== Plasma proteins in human recent-onset dilated cardiomyopathy compared with healthy donors ==

Dilated cardiomyopathy is a heart-muscle disease in which the left ventricle, or both ventricles, enlarge and contract poorly. It is a leading cause of heart failure and heart transplantation. Plasma from patients with recent-onset, non-ischaemic disease and a left ventricular ejection fraction of 40% or lower was compared with plasma from healthy blood donors. All samples were depleted of the 14 most abundant plasma proteins before analysis.

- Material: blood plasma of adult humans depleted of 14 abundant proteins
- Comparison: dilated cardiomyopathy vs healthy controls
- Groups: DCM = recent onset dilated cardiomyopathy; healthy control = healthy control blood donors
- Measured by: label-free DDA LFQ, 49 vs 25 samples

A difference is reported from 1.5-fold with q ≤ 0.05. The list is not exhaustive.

Of 271 proteins tested, 34 were higher and 13 lower in “DCM” than in “healthy control”.

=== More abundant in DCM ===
Gene	Protein	Fold change
CFHR2	Complement factor H-related protein 2	41x
CFP	Properdin	8.8x
AMBP	Protein AMBP	7.9x
DEFA3/DEFA1	Neutrophil defensin 3	6.9x
CRP	C-reactive protein	3.5x
LPA	Apolipoprotein(a)	3.2x
PF4/PF4V1	Platelet factor 4	3.1x
EFEMP1	EGF-containing fibulin-like extracellular matrix protein 1	3x
C4BPB	C4b-binding protein beta chain	2.6x
F2	Prothrombin	2.3x
IGFBP2	Insulin-like growth factor-binding protein 2	2.3x
SAA1	Serum amyloid A-1 protein	2.2x
PLG	Plasminogen	2x
TNC	Tenascin	2x
FAH	Fumarylacetoacetase	1.9x
SERPINA1	Alpha-1-antitrypsin	1.8x
LRG1	Leucine-rich alpha-2-glycoprotein	1.7x
ADIPOQ	Adiponectin	1.7x
SERPINA11	Serpin A11	1.7x
COL18A1	Collagen alpha-1(XVIII) chain	1.6x
ITGA6	Integrin alpha-6	1.6x
C1QA	Complement C1q subcomponent subunit A	1.6x
AOC3	Amine oxidase [copper-containing] 3	1.6x
FTL	Ferritin light chain	1.6x
ITIH3	Inter-alpha-trypsin inhibitor heavy chain H3	1.6x
FGA	Fibrinogen alpha chain	1.6x
FCGR3A/FCGR3B	Low affinity immunoglobulin gamma Fc region receptor III-A	1.5x
HP	Haptoglobin	1.5x
FCGBP	IgGFc-binding protein	1.5x
CFI	Complement factor I	1.5x

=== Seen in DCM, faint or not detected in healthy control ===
Symbol	Protein name	Replicates detected
IGF2	Insulin-like growth factor 2	46/49
IGHG3	Immunoglobulin heavy constant gamma 3	47/49
CRISP3	Cysteine-rich secretory protein 3	47/49
CD163	Scavenger receptor cysteine-rich type 1 protein M130	42/49

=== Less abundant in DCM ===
Gene	Name	Fold change
IGHG2	Immunoglobulin heavy constant gamma 2	2.1x
HSPA8/HSPA2/HSPA1L	Heat shock cognate 71 kDa protein	2x
CRTAC1	Cartilage acidic protein 1	2x
CNDP1	Beta-Ala-His dipeptidase	1.9x
APOA4	Apolipoprotein A-IV	1.9x
GSN	Gelsolin	1.8x
FCN3	Ficolin-3	1.8x
F13A1	Coagulation factor XIII A chain	1.8x
PI16	Peptidase inhibitor 16	1.7x
APOA2	Apolipoprotein A-II	1.5x
SERPINA5	Plasma serine protease inhibitor	1.5x
GPLD1	Phosphatidylinositol-glycan-specific phospholipase D	1.5x
COMP	Cartilage oligomeric matrix protein	1.5x

Acute-phase and innate immune proteins rise in patient plasma, including C-reactive protein, serum amyloid A-1, haptoglobin, leucine-rich alpha-2-glycoprotein and the complement regulators properdin and factor H-related protein 2. Gelsolin, ficolin-3, apolipoprotein A-IV and cartilage oligomeric matrix protein are lower. The control donors were somewhat older and were not strictly fasting, unlike the patients, which may affect some lipid-related proteins.